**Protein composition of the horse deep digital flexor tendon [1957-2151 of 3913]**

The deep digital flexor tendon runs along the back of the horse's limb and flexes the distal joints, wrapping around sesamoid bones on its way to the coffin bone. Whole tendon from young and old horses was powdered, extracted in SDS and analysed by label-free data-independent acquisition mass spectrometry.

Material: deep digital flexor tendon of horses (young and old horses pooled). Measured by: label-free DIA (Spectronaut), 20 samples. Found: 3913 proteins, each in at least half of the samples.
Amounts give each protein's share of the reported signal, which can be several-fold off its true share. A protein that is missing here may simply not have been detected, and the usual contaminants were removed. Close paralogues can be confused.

Gene	Accession	Name	Amount (ppm)	Seen in
STX12	F6SMP0	Syntaxin 12	26	20/20
CARS1	F6ZJG1	Cysteine--tRNA ligase, cytoplasmic	26	17/20
CPNE8	F6TDX5	Copine 8	26	20/20
TNFRSF11B	F7DMU4	Tumor necrosis factor receptor superfamily member 11B	26	11/20
APOB	A0A3Q2HRX3	Apolipoprotein B	26	20/20
NHLRC3	A0A3Q2HFE4	NHL repeat containing 3	26	20/20
CDA	A0A9L0TJZ7	Cytidine deaminase	26	20/20
RFTN1	F7BMG0	Raftlin, lipid raft linker 1	26	20/20
F6VZR0	F6VZR0	Galectin	26	18/20
TPR	F6Y257	Nucleoprotein TPR	26	20/20
TIMM50	F6W8S4	Mitochondrial import inner membrane translocase subunit TIM50	26	16/20
PTP4A2	A0A9L0R8Z1	Protein tyrosine phosphatase 4A2	26	20/20
GNL1	F6QS96	Guanine nucleotide-binding protein-like 1	26	17/20
PCTP	A0A5F5PRJ2	START domain-containing protein	26	16/20
NAPG	A0A9L0TM43	Gamma-soluble NSF attachment protein	26	20/20
A0A9L0S3I7	A0A9L0S3I7	Interferon induced protein with tetratricopeptide repeats 5	26	20/20
SAFB	F6ZF77	Scaffold attachment factor B	26	18/20
CMKLR1	A0A9L0TNB6	Chemerin-like receptor 1	26	20/20
GFPT1	F7CL92	glutamine--fructose-6-phosphate transaminase (isomerizing)	26	20/20
ANO6	A0A9L0S1N2	Anoctamin	26	20/20
EIF1AX	A0A5F5Q387	Eukaryotic translation initiation factor 4C	26	16/20
JPT2	A0A9L0S865	Jupiter microtubule associated homolog 2	26	20/20
LZTFL1	A0A3Q2H887	Leucine zipper transcription factor-like protein 1	26	16/20
EIF4A2	A0A9L0RLT1	ATP-dependent RNA helicase	26	20/20
MYO1E	A0A9L0RGX7	Myosin IE	26	20/20
CTNNB1	F7DDS3	Catenin beta-1	26	20/20
LOC100067916	A0A9L0SLD8	NmrA-like domain-containing protein	26	20/20
IDI1	F6S2D0	isopentenyl-diphosphate Delta-isomerase	26	19/20
STOML2	F6R2L2	Stomatin like 2	26	20/20
OLA1	A0A9L0RQ09	Obg-like ATPase 1	26	20/20
JAM3	A0A9L0TJ41	Junctional adhesion molecule 3	25	18/20
TCEA1	A0A3Q2L1U2	Transcription elongation factor	25	20/20
LOC100061763	F6REX3	Pregnancy zone protein	25	20/20
CHP1	A0A9L0TR70	Calcineurin B homologous protein 1	25	20/20
TMEM205	A0A9L0TBL4	Transmembrane protein 205	25	19/20
SNTB1	A0A5F5PNE8	Syntrophin beta 1	25	20/20
SHMT2	A0A9L0S7X4	Serine hydroxymethyltransferase	25	20/20
ATP6V0A1	A0A3Q2LSE5	V-type proton ATPase subunit a	25	17/20
OMD	F6ZRQ3	Osteomodulin	25	15/20
MGAM	A0A3Q2LDB5	Maltase-glucoamylase	25	20/20
VWA5A	F6TSA1	von Willebrand factor A domain containing 5A	25	20/20
S100A2	A0A9L0S1U5	S100 calcium binding protein A2	25	16/20
UFM1	A0A9L0SAA4	Ubiquitin-fold modifier 1	25	13/20
PPIL3	K9K2X2	Peptidyl-prolyl cis-trans isomerase	25	20/20
SMTN	A0A3Q2GY22	Smoothelin	25	19/20
MIEN1	A0A5F5PVX9	Migration and invasion enhancer 1	25	15/20
CHMP3	F7DFE3	Charged multivesicular body protein 3	25	19/20
PSMB9	A0A3Q2GVY9	Proteasome subunit beta	25	20/20
FCGRT	A0A9L0T9P6	IgG receptor FcRn large subunit p51	25	18/20
ATP5IF1	F6ZXT0	ATPase inhibitor, mitochondrial	25	20/20
MMP19	A0A9L0TG68	Matrix metallopeptidase 19	25	18/20
NPC2	A0A3Q2GUW1	NPC intracellular cholesterol transporter 2	25	20/20
SLC3A2	A0A3Q2HBF9	Solute carrier family 3 member 2	25	20/20
EIF3L	F6TMT6	Eukaryotic translation initiation factor 3 subunit L	25	20/20
LAMTOR1	A0A5F5PJF4	Ragulator complex protein LAMTOR1	25	20/20
DIABLO	F7D7B2	Direct IAP-binding protein with low pI	25	20/20
TUBG2	A0A9L0TL99	Tubulin gamma chain	25	18/20
DNPH1	F7ADB2	2'-deoxynucleoside 5'-phosphate N-hydrolase 1	25	16/20
SPRYD7	A0A9L0RZN7	SPRY domain-containing protein 7	25	19/20
MYO6	A0A3Q2GUH8	Unconventional myosin-VI	25	20/20
FXN	F7B0Q7	Frataxin, mitochondrial	25	20/20
SERPINB6	A0A9L0SEM8	Serpin B6	25	20/20
PXN	A0A3Q2I707	Paxillin	25	20/20
PTK2	A0A3Q2I072	Focal adhesion kinase 1	25	20/20
SPR	F7BPB8	Sepiapterin reductase	25	20/20
ACSS3	A0A9L0SGT0	Acyl-CoA synthetase short-chain family member 3, mitochondrial	25	20/20
TMEM11	A0A9L0TDM4	Transmembrane protein 11	25	18/20
ROCK1	F6XUQ9	Rho-associated protein kinase	25	20/20
CEPT1	A0A3Q2KXA7	Choline/ethanolaminephosphotransferase 1	25	12/20
MESD	A0A9L0RLD7	LRP chaperone MESD	25	20/20
NDUFB4	A0A9L0RIM7	NADH dehydrogenase [ubiquinone] 1 beta subcomplex subunit 4	25	20/20
CARM1	A0A5F5PKU6	Histone-arginine methyltransferase CARM1	25	15/20
MSRB2	F6SG40	Peptide-methionine (R)-S-oxide reductase	25	16/20
RBM14	A0A9L0SZX2	RNA binding motif protein 14	25	20/20
CELF1	A0A9L0RPJ9	CUGBP Elav-like family member 1	25	17/20
BCKDHA	F6SJ93	2-oxoisovalerate dehydrogenase subunit alpha	25	20/20
RPL34	F7CGI0	Large ribosomal subunit protein eL34	25	18/20
GUK1	A0A3Q2GWY9	guanylate kinase	25	20/20
TIMM10	F6RDH9	Mitochondrial import inner membrane translocase subunit	25	14/20
PRRX1	F6WAC4	Paired related homeobox 1	25	19/20
TBC1D17	F6UKW4	TBC1 domain family member 17	25	20/20
RTRAF	A0A9L0STV5	RNA transcription, translation and transport factor protein	25	20/20
ARFGAP3	A0A9L0THJ4	ADP-ribosylation factor GTPase-activating protein 3	24	20/20
FDPS	A0A3Q2L3W8	Farnesyl pyrophosphate synthase	24	16/20
CSRP3	F6V0P8	Cysteine and glycine rich protein 3	24	17/20
KLC1	A0A9L0RPB1	Kinesin light chain	24	20/20
SH3GLB1	A0A3Q2GTP1	Endophilin-B1	24	20/20
ANK2	F6SQP2	Ankyrin 2	24	20/20
DTNB	A0A5F5PW34	Dystrobrevin	24	15/20
CAPRIN1	A0A5F5PSJ5	Cell cycle associated protein 1	24	20/20
PPID	F7DFM9	peptidylprolyl isomerase	24	20/20
MBNL1	A0A3Q2KJM6	Muscleblind like splicing regulator 1	24	20/20
RBM4B	F6VSG0	RNA binding motif protein 4B	24	20/20
TM7SF2	A0A9L0SY72	Transmembrane 7 superfamily member 2	24	17/20
FXR2	A0A9L0S6B9	FMR1 autosomal homolog 2	24	17/20
CCDC93	F6VF38	Coiled-coil domain-containing protein 93	24	20/20
SMU1	A0A9L0RVU7	WD40 repeat-containing protein SMU1	24	20/20
MMUT	F6V4C7	Methylmalonyl-CoA mutase, mitochondrial	24	19/20
PEA15	A0A9L0RI25	Astrocytic phosphoprotein PEA-15	24	20/20
HNRNPUL1	F6X440	Heteroous nuclear ribonucleoprotein U like 1	24	20/20
GBA1	F6WDY8	Glucosylceramidase	24	20/20
AGO2	A0A5F5PW75	Protein argonaute-2	24	20/20
SDHC	A0A5F5PEQ5	Succinate dehydrogenase cytochrome b560 subunit, mitochondrial	24	19/20
COQ5	F7AVJ5	2-methoxy-6-polyprenyl-1,4-benzoquinol methylase, mitochondrial	24	20/20
SIRT5	A0A9L0T9B1	NAD-dependent protein deacylase sirtuin-5, mitochondrial	24	19/20
PPIH	A0A3Q2ICA3	Peptidyl-prolyl cis-trans isomerase	24	20/20
IPO5	F6T1Z3	Importin 5	24	20/20
BZW2	A0A3Q2HTZ8	eIF5-mimic protein 1	24	20/20
CARD19	F7C420	Caspase recruitment domain family member 19	24	18/20
GLS	A0A9L0SIH8	glutaminase	24	20/20
SSPN	A0A9L0RNQ2	Sarcospan	24	14/20
SFRP4	A0A9L0R7M7	Secreted frizzled related protein 4	24	20/20
TMEM65	A0A9L0RXU0	Transmembrane protein 65	24	19/20
GMDS	A0A9L0RI63	GDP-mannose 4,6-dehydratase	24	20/20
PTGIS	F6YMG4	Prostacyclin synthase	24	20/20
NIF3L1	F6UUP6	NIF3-like protein 1	24	20/20
NSUN5	F6T629	NOP2/Sun RNA methyltransferase 5	24	10/20
RNH1	A0A9L0RHB7	Ribonuclease/angiogenin inhibitor 1	24	20/20
TM9SF2	A0A3Q2KZ08	Transmembrane 9 superfamily member	24	20/20
RAB13	F6YLP8	Ras-related protein Rab-13	24	19/20
CRP	F6PZG1	Pentraxin family member	24	17/20
EIF3H	A0A3Q2L0Z5	Eukaryotic translation initiation factor 3 subunit H	24	20/20
SART3	F7C5Y4	Spliceosome associated factor 3, U4/U6 recycling protein	24	20/20
CASK	A0A3Q2I3D6	Calcium/calmodulin dependent serine protein kinase	24	20/20
NDUFV3	A0A3Q2IDS9	NADH:ubiquinone oxidoreductase subunit V3	24	20/20
DYNLT3	F6RHT2	Dynein light chain Tctex-type 3	24	16/20
UQCRB	F6Z0Q3	Cytochrome b-c1 complex subunit 7	24	18/20
MAP3K20	A0A9L0R199	Mitogen-activated protein kinase kinase kinase 20	24	19/20
CASTOR1	A0A9L0SDL0	Cytosolic arginine sensor for mTORC1 subunit 1	24	20/20
GET4	A0A9L0TQE0	Guided entry of tail-anchored proteins factor 4	24	19/20
ADGRE5	F6T9B3	Adhesion G protein-coupled receptor E5	24	15/20
ALCAM	A0A9L0TGI1	CD166 antigen	24	20/20
EFHD1	F6YYY0	EF-hand domain family member D1	24	20/20
ATP6V1G1	A0A3Q2IGG6	V-type proton ATPase subunit G	24	20/20
NEK9	F7AVH3	non-specific serine/threonine protein kinase	24	19/20
ILVBL	F6QMZ5	2-hydroxyacyl-CoA lyase 2	24	20/20
FOLH1	A0A5F5PSS5	Folate hydrolase 1	24	20/20
SPTB	A0A3Q2HTV6	Spectrin beta chain	24	19/20
RPRD1B	A0A9L0TIH5	Regulation of nuclear pre-mRNA domain-containing protein	24	20/20
LOC100147364	F7A6J6	2-iminobutanoate/2-iminopropanoate deaminase	24	19/20
C1R	A0A9L0SLY6	complement subcomponent C1r	24	20/20
PFDN5	A0A3Q2I677	Prefoldin subunit 5	24	20/20
FAM120A	A0A3Q2HID9	Family with sequence similarity 120A	24	18/20
EML2	A0A3Q2HLR8	EMAP like 2	23	19/20
PPA1	A0A3Q2LDC2	Inorganic pyrophosphatase	23	20/20
C1QA	A0A9L0RPF6	Complement C1q subcomponent subunit A	23	20/20
TMCO1	A0A9L0TTF4	Calcium load-activated calcium channel	23	19/20
COL11A2	A0A9L0SVZ6	Collagen type XI alpha 2 chain	23	14/20
PGGT1B	A0A9L0SPP4	Geranylgeranyl transferase type-1 subunit beta	23	18/20
SRSF6	A0A3Q2I888	Serine and arginine rich splicing factor 6	23	20/20
HOOK3	A0A9L0SJP7	Hook microtubule tethering protein 3	23	20/20
MYBBP1A	A0A9L0STM6	MYB binding protein 1a	23	20/20
UBLCP1	A0A9L0R8C1	Ubiquitin-like domain-containing CTD phosphatase 1	23	19/20
EIF5	F6RT71	Eukaryotic translation initiation factor 5	23	20/20
ARHGAP17	A0A3Q2HXB8	Rho GTPase activating protein 17	23	20/20
NDUFB5	F7CB31	NADH dehydrogenase [ubiquinone] 1 beta subcomplex subunit 5, mitochondrial	23	20/20
TOM1	F6SCH8	Target of myb1 membrane trafficking protein	23	20/20
HMBS	A0A3Q2H2I1	hydroxymethylbilane synthase	23	16/20
ERC1	F6PID4	ELKS/RAB6-interacting/CAST family member 1	23	20/20
AP3B1	F6TRW4	AP-3 complex subunit beta	23	20/20
PLGRKT	F7D2X9	Plasminogen receptor with a C-terminal lysine	23	11/20
HSD17B4	A0A3Q2L8I3	Hydroxysteroid 17-beta dehydrogenase 4	23	20/20
EIF2B5	F6ZEW5	eIF-2B GDP-GTP exchange factor subunit epsilon	23	20/20
A0A9L0R9B2	A0A9L0R9B2	Signal peptidase complex subunit 1	23	19/20
ACOT9	A0A9L0S5Q0	Acyl-CoA thioesterase 9	23	20/20
SNCG	A0A9L0RMF5	Gamma-synuclein	23	19/20
HYI	F7BY80	Putative hydroxypyruvate isomerase	23	20/20
ADI1	F7AWR4	Acireductone dioxygenase	23	20/20
DNAJA2	A0A9L0T557	DnaJ heat shock protein family (Hsp40) member A2	23	20/20
PRKAR2B	A0A9L0TB81	Protein kinase cAMP-dependent type II regulatory subunit beta	23	20/20
NMT1	A0A9L0RAA8	Glycylpeptide N-tetradecanoyltransferase	23	20/20
GHITM	K9K4F5	Growth hormone inducible transmembrane protein	23	15/20
A0A3Q2GWK9	A0A3Q2GWK9	Eukaryotic translation initiation factor 3 30 kDa subunit	23	17/20
USP7	A0A3Q2L9U6	Ubiquitin carboxyl-terminal hydrolase 7	23	20/20
PIN4	A0A9L0SJK0	Peptidyl-prolyl cis-trans isomerase	23	20/20
EIF5B	A0A9L0SWS0	Eukaryotic translation initiation factor 5B	23	20/20
VBP1	A0A3Q2LR25	Prefoldin subunit 3	23	20/20
EGFR	A0A3Q2I5Q7	Receptor protein-tyrosine kinase	23	20/20
SH3GLB2	A0A9L0RNE7	Endophilin-B2	23	20/20
ACIN1	A0A3Q2LG36	Apoptotic chromatin condensation inducer 1	23	18/20
NAA50	F6VA59	N-alpha-acetyltransferase 50	23	18/20
MAGED2	H9GZM9	MAGE family member D2	23	19/20
STK26	F7BNN7	non-specific serine/threonine protein kinase	23	13/20
PPP2R5A	A0A3Q2IAE4	Serine/threonine-protein phosphatase 2A 56 kDa regulatory subunit	23	20/20
NHERF2	A0A9L0TPD9	Na(+)/H(+) exchange regulatory cofactor NHE-RF	23	20/20
MTCH1	A0A3Q2H0Y7	Mitochondrial carrier 1	23	17/20
RNMT	A0A9L0SAD1	mRNA cap guanine-N7 methyltransferase	23	20/20
CCDC6	A0A9L0S9Z4	Coiled-coil domain containing 6	23	20/20
AP1M1	A0A3Q2GRS1	Adaptor related protein complex 1 subunit mu 1	23	20/20
ASPA	A0A5F5PM60	Aspartoacylase	23	19/20
CDH11	B8K205	Cadherin 11	23	20/20
GJA1	F6SK35	Gap junction protein	23	20/20
PCNA	F6R950	Proliferating cell nuclear antigen	23	20/20
PTMS	A0A9L0R2D4	Parathymosin	23	20/20
SNRNP200	F7E0H9	U5 small nuclear ribonucleoprotein 200 kDa helicase	23	19/20